cntn1a – Contactin-1a in Danio rerio

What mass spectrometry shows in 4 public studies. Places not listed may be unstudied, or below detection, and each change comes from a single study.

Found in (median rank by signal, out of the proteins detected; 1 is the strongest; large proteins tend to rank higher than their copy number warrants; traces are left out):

retina — no. 420 of 1300 (1 study)
larva — no. 1600 of 3500 (2 studies, 620 to 2500)
embryo — no. 3500 of 7700 (1 study)